== Protein content of mouse blood neutrophils during DSS-induced colitis [1-239 of 5519] ==

Neutrophils were isolated from the blood of adult mice given 2% dextran sulfate sodium in their drinking water for seven days, a standard way to induce colitis. These animals are the control group, either wild type or carrying one disrupted copy of Wnt5b, and their proteins were measured by label-free data-independent acquisition mass spectrometry.

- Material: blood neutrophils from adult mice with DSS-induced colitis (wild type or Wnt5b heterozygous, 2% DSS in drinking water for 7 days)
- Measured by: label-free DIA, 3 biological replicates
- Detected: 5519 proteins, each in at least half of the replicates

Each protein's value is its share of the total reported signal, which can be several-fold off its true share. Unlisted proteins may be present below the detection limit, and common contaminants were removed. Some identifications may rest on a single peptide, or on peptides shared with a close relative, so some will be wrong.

Actb: 6.6%; Ngp: 4.1%; H4c1: 3.7%; S100a9: 3.2%; H2ac4/H2ac6/H2ac7/…: 2.7%; H3c2: 2.2%; H1-3: 1.9%; Lcn2: 1.6%; Ltf: 1.6%; Chil3: 1%; Anxa1: 0.94%; Camp: 0.87%; Lcp1: 0.75%; Gapdh: 0.69%; H1-2: 0.63%; Lyz2: 0.56%; S100a8: 0.55%; S100a6: 0.54%; Tmsb4x: 0.54%; Mpo: 0.51%; H1-1: 0.5%; H1-5: 0.49%; Cfl1: 0.48%; Pkm: 0.46%; H2bc9/H2bc4: 0.46%; Elane: 0.46%; Tkt: 0.44%; Pfn1: 0.44%.
Urod: 0.43%; Coro1a: 0.43%; Mmp9: 0.39%; H1-4: 0.38%; Prdx5: 0.37%; Rac2: 0.36%; Arhgdib: 0.34%; Rac1: 0.34%; Vim: 0.32%; Retnlg: 0.32%; Minpp1: 0.31%; Eno1: 0.31%; Rps27a: 0.3%; Pglyrp1: 0.29%; Hp: 0.29%; Coro1b: 0.27%; Ctsg: 0.27%; Cd177: 0.26%; Pgd: 0.26%; Cotl1: 0.24%; Ppia: 0.24%; Ldha: 0.24%; Arid1a: 0.23%; Hmgb2: 0.23%; Itgb2: 0.23%; Eef1a2: 0.23%; Tuba1c: 0.22%; G6pdx: 0.22%.
Lta4h: 0.21%; Aldoa: 0.21%; Ywhaz: 0.21%; Hsp90ab1: 0.21%; Cap1: 0.21%; Hspa8: 0.2%; Hnrnpa2b1: 0.2%; Aldh2: 0.2%; Flna: 0.2%; Gpi: 0.19%; Abcb6: 0.19%; Myl6: 0.19%; Nup85: 0.19%; Ddx3x: 0.19%; Prtn3: 0.19%; Ywhab: 0.19%; Clic1: 0.18%; Pgk1: 0.18%; Eef2: 0.18%; S100a11: 0.18%; Hnrnpu: 0.18%; Myh9: 0.17%; Tubb4b: 0.17%; Eef1a1: 0.17%; Itgam: 0.17%; Actn1: 0.16%; Hk3: 0.16%; Taldo1: 0.16%.
Wdr1: 0.16%; Dstn: 0.16%; Hbb-b1: 0.16%; Anxa2: 0.15%; Rdx: 0.15%; Mmp8: 0.15%; Sh3bgrl3: 0.15%; Actr3: 0.14%; Tuba4a: 0.14%; Calr: 0.14%; Txn: 0.13%; Anxa3: 0.13%; Nufip2: 0.13%; Gda: 0.12%; Ncf2: 0.12%; Hcls1: 0.12%; Pgam1: 0.12%; Macroh2a1: 0.12%; Arpc3: 0.12%; Pcbp2: 0.12%; Cybb: 0.12%; Serpinb1a: 0.12%; Gnai2: 0.12%; Tubb5: 0.12%; Rab44: 0.11%; Actg1: 0.11%; Calm1/Calm2/Calm3: 0.11%; Habp2: 0.11%.
Rpl8: 0.11%; Pdia3: 0.11%; Gsn: 0.11%; Lbr: 0.11%; Slc25a5: 0.11%; Capg: 0.11%; Vasp: 0.11%; Cdc42: 0.11%; Ptpn6: 0.11%; Hspa5: 0.11%; Cpne2: 0.11%; Hnrnpk: 0.11%; Tpm1: 0.11%; Sri: 0.11%; Pcbp1: 0.11%; Anxa11: 0.11%; Mdh2: 0.1%; H2az1/H2az2: 0.1%; Hba: 0.1%; Flnb: 0.1%; Msn: 0.1%; Ran: 0.1%; Arpc2: 0.1%; P4hb: 0.1%; Tpm3: 0.1%; Pygb: 0.1%; Glrx: 0.099%; Hmgb1: 0.098%.
Arpc1b: 0.098%; Adpgk: 0.096%; Arhgdia: 0.094%; Gnb1: 0.093%; Lmnb1: 0.092%; Eps15l1: 0.091%; C3: 0.091%; Psap: 0.09%; Cpne3: 0.087%; Lsp1: 0.087%; Gsr: 0.087%; Atp5f1a: 0.086%; U2af1: 0.085%; Prdx6: 0.085%; Fermt3: 0.085%; Tpi1: 0.084%; Gstm1: 0.084%; Tagln2: 0.083%; Arpc4: 0.081%; Padi4: 0.081%; Sun2: 0.081%; Gpx1: 0.08%; Flnc: 0.08%; Pygl: 0.079%; Gcn1: 0.078%; Arpc5: 0.078%; Myl12b: 0.078%; Rhoa: 0.078%.
Alb: 0.077%; Srsf3: 0.077%; Tln1: 0.077%; Rpsa: 0.077%; Hnrnpc: 0.077%; Vcl: 0.076%; Alox5ap: 0.076%; Grn: 0.075%; Fnbp1: 0.075%; Gdi2: 0.075%; Rps25: 0.075%; Anp32a: 0.075%; Rpl6: 0.074%; Myo1g: 0.073%; Arf1: 0.072%; Ncf4: 0.071%; Hnrnpd: 0.071%; Rap1a: 0.071%; Ncf1: 0.07%; Rhog: 0.07%; Lgals3: 0.07%; Gnb2: 0.07%; Mdh1: 0.07%; Lasp1: 0.069%; Eif4a1: 0.068%; Rpl14: 0.067%; Capzb: 0.067%; Cyba: 0.066%.
Hnrnpa3: 0.066%; Nme2: 0.066%; Capza1: 0.066%; Bin2: 0.066%; Zyx: 0.065%; Vcp: 0.065%; Ptk2b: 0.065%; Chi3l1: 0.064%; Capza2: 0.064%; Rack1: 0.063%; Gmfg: 0.063%; Hsp90b1: 0.062%; Ostf1: 0.06%; Hnrnph1: 0.06%; Eftud2: 0.06%; Anxa5: 0.059%; Rps4x: 0.059%; Coro7: 0.058%; Rnpep: 0.058%; Plbd1: 0.058%; Tmpo: 0.058%; Itgb2l: 0.058%; Dars1: 0.058%; Paics: 0.058%; Mocs3: 0.057%; Hsp90aa1: 0.057%; Psmb2: 0.057%; Actr2: 0.057%.
Rplp1: 0.057%; Capn1: 0.057%; Ywhaq: 0.056%; Tmprss13: 0.055%; Cnot7: 0.055%; Fga: 0.054%; Ptma: 0.054%; Rab11b: 0.053%; H2ac20: 0.053%; Vav3: 0.053%; Nomo1: 0.053%; Glipr2: 0.053%; Anp32b: 0.053%; Cltc: 0.053%; Olfm4: 0.052%.

Proteins typical of neutrophils rank near the top: the granule proteins neutrophilic granule protein, lipocalin-2, lactotransferrin, cathelicidin, myeloperoxidase, neutrophil elastase and MMP9, and the cytosolic S100-A8 and S100-A9. Histones are also prominent, as expected for cells with a lobed nucleus of condensed chromatin and little cytoplasmic protein synthesis.